# PA1817 (SnoaL-like domain-containing protein), Pseudomonas aeruginosa [Q9I2S8]

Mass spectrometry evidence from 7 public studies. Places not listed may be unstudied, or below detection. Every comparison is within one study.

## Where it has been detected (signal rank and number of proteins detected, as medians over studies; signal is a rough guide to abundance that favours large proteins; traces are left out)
* cultured cells (Pseudomonas aeruginosa with Pseudomonas phage WCHPA-P1); rank 1300 of 3400 (1 study)
* cultured cells; rank 1400 of 3800 (4 studies, 1000 to 2100)
* cultured cells (Pseudomonas aeruginosa with Pseudomonas phage phiKZ); rank 1900 of 2700 (1 study)

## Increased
* Pseudomonas aeruginosa clinical isolate LESB58 grown in cation-adjusted Mueller-Hinton broth | hydrogen peroxide (2 h) vs untreated 2 h control | 4.9× (n=4)

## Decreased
* Pseudomonas aeruginosa clinical isolate LESB58 grown in cation-adjusted Mueller-Hinton broth | piperacillin (4 h) vs untreated 4 h control | 4.7× (n=4)
* Pseudomonas aeruginosa cultured in LB medium to early stationary phase | oxaborole-resistant mutant 5 vs wild type | 2.3× (n=4)
* Pseudomonas aeruginosa cultured in LB medium to early stationary phase | oxaborole-resistant mutant 7 vs wild type | 2.6× (n=4)
* Pseudomonas aeruginosa cultured in LB medium to early stationary phase | oxaborole-resistant mutant 10 vs wild type | 1.9× (n=4)
* Pseudomonas aeruginosa cultured in LB medium to early stationary phase | oxaborole-resistant mutant 11 vs wild type | 5× (n=4)